LOC106580921, Alpha-2-macroglobulin-like, Salmo salar

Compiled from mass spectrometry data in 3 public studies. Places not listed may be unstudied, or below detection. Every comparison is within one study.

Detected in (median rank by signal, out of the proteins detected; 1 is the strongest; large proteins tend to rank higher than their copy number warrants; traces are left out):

• blood serum [rank 9 of 440 (1 study)]
• blood plasma [rank 14 of 370 (1 study)]
• pituitary gland [rank 1400 of 9400 (1 study)]
• medulla oblongata [rank 4700 of 9100 (1 study)]
• cerebellum [rank 4800 of 9300 (1 study)]
• telencephalon [rank 5000 of 9700 (1 study)]
• optic tectum [rank 5300 of 9400 (1 study)]